**Ankycorbin (Rai14), Mus musculus [Q9EP71] (entries 1 to 157 of 315)**

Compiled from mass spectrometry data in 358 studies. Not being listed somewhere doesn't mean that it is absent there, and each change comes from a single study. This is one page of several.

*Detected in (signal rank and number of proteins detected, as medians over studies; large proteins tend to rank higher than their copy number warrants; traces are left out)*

- skin fibroblasts [no. 190 of 5400 (1 study)]
- lung fibroblasts [no. 220 of 7100 (1 study)]
- alveolar type 2 cells [no. 230 of 3700 (1 study)]
- MH22a cells [no. 310 of 6300 (1 study)]
- tenocytes [no. 340 of 6200 (1 study)]
- mesangial cells [no. 280 of 3500 (1 study)]
- glomeruli [no. 500 of 9700 (1 study)]
- cortical astrocytes [no. 420 of 6500 (1 study)]
- cortical GFP-negative cells [no. 360 of 4700 (1 study)]
- ML-1 cells [no. 470 of 7000 (1 study)]
- E0771 cells [no. 460 of 6000 (1 study)]
- embryo head [no. 530 of 7400 (1 study)]
- podocytes [no. 580 of 5500 (2 studies, 560 to 590)]
- LLC cells [no. 580 of 5500 (1 study)]
- glomerular endothelial cells [no. 550 of 4000 (1 study)]
- pericytes [no. 630 of 5000 (1 study)]
- TtT/GF cells [no. 430 of 2000 (1 study)]
- lung tumor [no. 760 of 5500 (1 study)]
- B16 cells [no. 780 of 5600 (1 study)]
- B16-F10 cells [no. 910 of 7400 (1 study)]
- KP-1 cells [no. 660 of 3600 (1 study)]
- NIH-3T3 cells [no. 780 of 4900 (7 studies, 330 to 1700)]
- fibroblasts [no. 940 of 6400 (2 studies, 820 to 1100)]
- kidney glomerulus [no. 1100 of 8800 (1 study)]
- iKras PDAC cells [no. 900 of 5100 (1 study)]
- KPK cells [no. 770 of 3700 (1 study)]
- type II pneumocytes [no. 520 of 1600 (1 study)]
- lung adenocarcinoma cells [no. 970 of 5500 (1 study)]
- liver sinusoidal endothelial cells [no. 1100 of 6500 (1 study)]
- orthotopic ovarian tumor [no. 420 of 930 (1 study)]
- hepatoma cells [no. 1300 of 8600 (1 study)]
- kidney medullary cells [no. 930 of 4200 (1 study)]
- cardiac endothelial cells [no. 670 of 2100 (1 study)]
- cerebral microvessels [no. 700 of 2300 (1 study)]
- cortical thymic epithelial cells [no. 830 of 2900 (1 study)]
- glomerulus [no. 1100 of 5100 (4 studies, 840 to 1400)]
- colon epithelial cells [no. 1200 of 5800 (4 studies, 960 to 3100)]
- CLU177 cells [no. 1000 of 4100 (1 study)]
- posterior presomitic mesoderm [no. 1500 of 7400 (1 study)]
- lung [no. 1400 of 5700 (19 studies, middle half 580 to 2100)]
- pluripotent stem cells [no. 1500 of 7000 (1 study)]
- C2C12 cells [no. 1400 of 6100 (2 studies, 1400 to 1500)]
- lymph node fibroblastic reticular cells [no. 980 of 2800 (1 study)]
- embryonic fibroblasts [no. 1400 of 5300 (24 studies, middle half 680 to 1900)]
- forebrain [no. 1600 of 7600 (1 study)]
- testis [no. 1400 of 5500 (8 studies, middle half 920 to 2500)]
- bEnd.3 cells [no. 1400 of 5300 (2 studies, 780 to 2000)]
- somites [no. 1700 of 7500 (1 study)]
- tail tendon [no. 940 of 2300 (1 study)]
- anterior presomitic mesoderm [no. 1700 of 7500 (1 study)]
- muscle stem cells [no. 1600 of 6900 (1 study)]
- calvarial osteoblasts [no. 1400 of 4800 (1 study)]
- spermatogonia [no. 1600 of 5900 (2 studies, 1300 to 1900)]
- hepatocytes [no. 1700 of 6600 (3 studies, 1000 to 1900)]
- MPC3 cells [no. 1100 of 2500 (1 study)]
- pulmonary artery smooth muscle cells [no. 1000 of 2200 (1 study)]
- lens [no. 1200 of 3100 (2 studies, 1100 to 1400)]
- round spermatids [no. 1800 of 6100 (2 studies, 1500 to 2200)]
- mast cells [no. 1900 of 6600 (1 study)]
- pancreatic cancer cells [no. 2000 of 7100 (1 study)]
- lung tumor-derived cells [no. 990 of 1800 (1 study)]
- thoracic aorta [no. 2100 of 7900 (1 study)]
- abscess interface (Mus musculus with Staphylococcus aureus) [no. 1100 of 2200 (1 study)]
- diaphragm [no. 1900 of 6100 (1 study)]
- colon epithelium (Mus musculus with Citrobacter rodentium) [no. 2000 of 6300 (1 study)]
- kidney cortex [no. 1100 of 1800 (1 study)]
- lens fiber cells [no. 1200 of 2300 (1 study)]
- pancreas [no. 2200 of 7400 (2 studies, 1500 to 2800)]
- head [no. 1900 of 5800 (1 study)]
- kidney abscess (Mus musculus with Staphylococcus aureus) [no. 1200 of 2100 (1 study)]
- ovary [no. 2100 of 6900 (2 studies, 1600 to 2700)]
- sublingual gland [no. 1600 of 3900 (1 study)]
- embryo [no. 2000 of 5700 (1 study)]
- spermatocytes [no. 2200 of 7000 (1 study)]
- N9 microglia [no. 2100 of 6300 (1 study)]
- kidney [no. 2000 of 5800 (20 studies, middle half 1500 to 2600)]
- mIMCD-3 cells [no. 1900 of 5100 (2 studies, 1600 to 2100)]
- RAW264.7 cells [no. 1400 of 2800 (1 study)]
- quadriceps muscle [no. 1700 of 4000 (1 study)]
- fetal liver HSPCs [no. 1700 of 3800 (1 study)]
- peritoneal exudate cells [no. 1900 of 4700 (1 study)]
- gastruloids [no. 1900 of 5000 (1 study)]
- NSC-34 cells [no. 2200 of 6300 (1 study)]
- sciatic nerve [no. 2200 of 6400 (5 studies, 1200 to 2700)]
- blastocyst [no. 1800 of 4300 (2 studies, 1300 to 2400)]
- CGR8 cells [no. 2200 of 6000 (1 study)]
- spleen [no. 2500 of 7500 (9 studies, middle half 2200 to 3800)]
- primary myoblasts [no. 2100 of 5000 (2 studies, 1900 to 2300)]
- bone marrow-derived macrophages [no. 2400 of 6200 (7 studies, 870 to 4200)]
- mammary tumor cells [no. 1600 of 2700 (1 study)]
- neural stem cells [no. 2400 of 6200 (2 studies, 1900 to 2900)]
- cardiac outflow tract [no. 2400 of 6200 (1 study)]
- renal proximal tubule cells [no. 1400 of 2000 (1 study)]
- embryonic stem cells [no. 2200 of 5100 (22 studies, middle half 1700 to 2700)]
- liver [no. 2200 of 5300 (63 studies, middle half 1500 to 2800)]
- 3T3-L1 adipocytes [no. 1700 of 3000 (1 study)]
- liver endothelial cells [no. 2000 of 4100 (1 study)]
- Pfa1 cells [no. 2000 of 4100 (1 study)]
- submandibular gland [no. 1900 of 3900 (1 study)]
- neocortex [no. 2200 of 5100 (1 study)]
- small cell lung cancer cells [no. 2400 of 5700 (1 study)]
- NCU10K cells [no. 1900 of 3600 (1 study)]
- peritoneal mast cells [no. 2200 of 4700 (1 study)]
- full-grown oocytes [no. 1500 of 2200 (1 study)]
- MEF cells [no. 2400 of 5100 (1 study)]
- osteoclasts [no. 2000 of 3400 (1 study)]
- reprogrammed hepatocytes [no. 2100 of 3800 (1 study)]
- Hepa 1-6 cells [no. 3000 of 7800 (1 study)]
- AML12 cells [no. 2600 of 5800 (2 studies, 2400 to 2800)]
- peritoneal macrophages [no. 2800 of 6800 (1 study)]
- skin [no. 2600 of 5400 (2 studies, 1600 to 3600)]
- GT1-7 cells [no. 2300 of 4200 (1 study)]
- pancreatic epithelial cells [no. 2600 of 5400 (1 study)]
- granulosa cells [no. 2000 of 3200 (1 study)]
- brain endothelial cells [no. 2500 of 4900 (4 studies, 1000 to 2800)]
- cultured microglia [no. 3000 of 7000 (1 study)]
- epididymal white adipose tissue [no. 2800 of 6200 (3 studies, 2800 to 4400)]
- kidney tubules [no. 2800 of 6100 (2 studies, 2500 to 3100)]
- embryonic cerebral cortex [no. 2900 of 6200 (2 studies, 2500 to 3300)]
- cortical neurons (Mus musculus with West Nile virus) [no. 2600 of 4800 (1 study)]
- colon [no. 3200 of 7500 (3 studies, 2200 to 5700)]
- tendon [no. 2300 of 3600 (1 study)]
- gonadal adipose tissue [no. 3000 of 6400 (1 study)]
- Hoxb8-derived macrophages [no. 2600 of 4300 (1 study)]
- macrophages [no. 2900 of 5500 (2 studies, 2800 to 3000)]
- pancreatic cancer organoids [no. 2800 of 5100 (1 study)]
- lung neutrophils [no. 2500 of 3800 (1 study)]
- C2C12 myotubes [no. 2500 of 3800 (3 studies, 1300 to 2800)]
- muscle [no. 2400 of 3500 (1 study)]
- cortical neurons [no. 3300 of 6200 (4 studies, 2600 to 4100)]
- stomach [no. 3700 of 7700 (3 studies, 2800 to 4600)]
- LM3 cells [no. 3200 of 5800 (1 study)]
- striatum [no. 3900 of 8300 (2 studies, 2500 to 5200)]
- large intestine [no. 3600 of 7300 (1 study)]
- gastric epithelial cells [no. 2800 of 4400 (1 study)]
- cancer-associated fibroblasts [no. 3200 of 5500 (1 study)]
- gonadal white adipocytes [no. 3700 of 7600 (1 study)]
- spinal cord macrophages [no. 3900 of 8400 (1 study)]
- bone marrow [no. 3500 of 6200 (3 studies, 310 to 4300)]
- blood progenitor cells [no. 4100 of 8300 (1 study)]
- small intestine [no. 3300 of 5200 (1 study)]
- subcutaneous white adipose tissue [no. 3900 of 7100 (2 studies, 3000 to 4800)]
- proximal colon [no. 3600 of 5900 (1 study)]
- cerebral cortex [no. 3500 of 5700 (2 studies, 1900 to 5100)]
- Th2 cells [no. 4000 of 7200 (2 studies, 3200 to 4700)]
- retina [no. 4100 of 7500 (2 studies, 4000 to 4200)]
- heart [no. 3300 of 4800 (3 studies, 2600 to 4300)]
- subcutaneous adipose tissue [no. 4500 of 8700 (1 study)]
- brown adipose tissue [no. 3800 of 6300 (2 studies, 2900 to 4700)]
- ileum [no. 3800 of 6100 (1 study)]
- visceral adipose tissue [no. 4600 of 8700 (1 study)]
- preosteoclasts [no. 3700 of 5600 (1 study)]
- neural retina [no. 3600 of 5300 (1 study)]
- IMG microglial cells [no. 4300 of 7300 (1 study)]
- intestinal epithelial cells [no. 4300 of 7300 (1 study)]
- distal colon [no. 3900 of 6000 (1 study)]
- dorsal root ganglion [no. 4500 of 7900 (3 studies, 1200 to 4900)]